## SCO1691, TetR transcriptional regulator in Streptomyces coelicolor

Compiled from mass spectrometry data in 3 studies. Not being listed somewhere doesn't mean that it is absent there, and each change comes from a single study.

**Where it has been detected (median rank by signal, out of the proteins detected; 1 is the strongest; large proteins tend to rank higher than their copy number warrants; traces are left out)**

cultured cells  #1200 of 1900 (2 studies, 1100 to 1200)

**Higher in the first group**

Streptomyces coelicolor colonies grown on SFM agar | strain 2H1I vs wild type | 1.6× (n=3)
Streptomyces coelicolor colonies grown on SFM agar | strain 9H1A vs wild type | 1.7× (n=3)